== mlaE Intermembrane phospholipid transport system permease protein MlaE, Escherichia coli [P64606] ==

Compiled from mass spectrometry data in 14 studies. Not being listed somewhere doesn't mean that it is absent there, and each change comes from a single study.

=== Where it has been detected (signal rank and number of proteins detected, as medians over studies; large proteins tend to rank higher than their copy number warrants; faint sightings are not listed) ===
cultured cells [#1200 of 2100 (11 studies, middle half 1000 to 1300)]

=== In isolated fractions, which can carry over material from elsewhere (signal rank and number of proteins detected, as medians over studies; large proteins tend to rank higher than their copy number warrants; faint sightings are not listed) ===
cultured cells, membrane vesicles, gradient fraction 4 [#560 of 2000 (1 study)]

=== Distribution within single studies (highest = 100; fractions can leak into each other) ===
fractions of cultured cells: membrane vesicles, gradient fraction 4 100, membrane vesicles, gradient fraction 5 87, membrane vesicles, gradient fraction 3 79, membrane vesicles, gradient fraction 6 64, down to membrane vesicles 39

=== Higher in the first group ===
nitroxoline-resistant mutant M10 vs wild type [Escherichia coli ATCC 25922 grown to early stationary phase in Mueller-Hinton broth]: 2.5x (n=4)
glucose plus casamino acids vs glucose only, wild type [Escherichia coli BW25113 cells grown in M9 minimal medium]: quantified only in WT CAA (n=3)
glucose plus casamino acids vs glucose only, argR deletion [Escherichia coli BW25113 cells grown in M9 minimal medium]: quantified only in argR CAA (n=3)